Title: Large ribosomal subunit protein uL30 (rpmD), Proteus mirabilis

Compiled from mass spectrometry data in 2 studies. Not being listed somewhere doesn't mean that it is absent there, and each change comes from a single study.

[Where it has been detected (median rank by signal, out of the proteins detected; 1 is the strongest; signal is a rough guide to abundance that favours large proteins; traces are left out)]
* cultured cells  #180 of 1700 (1 study)
* biofilm (Proteus mirabilis with Escherichia coli with Enterococcus faecalis)  #1700 of 5700 (1 study)
* biofilm (Proteus mirabilis with Enterococcus faecalis)  #1800 of 5000 (1 study)
* biofilm (Proteus mirabilis with Escherichia coli)  #2500 of 5300 (1 study)